# PC 18:1_22:0

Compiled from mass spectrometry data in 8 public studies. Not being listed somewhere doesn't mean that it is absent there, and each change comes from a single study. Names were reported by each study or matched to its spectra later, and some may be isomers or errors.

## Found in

liver (Mus musculus) — 2 studies
MDA-MB-231 cells (Homo sapiens) — 1 study
MIA PaCa-2 cells (Homo sapiens) — 1 study
brain (Mesocricetus auratus) — 1 study
brain (Mus musculus) — 1 study
blood serum (Rattus norvegicus) — 1 study
lung (Rattus norvegicus) — 1 study

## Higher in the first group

lauric acid-rich diet vs normal chow, both with vehicle, in plasma of female mice with experimental autoimmune encephalomyelitis: 2.2-fold (n=9)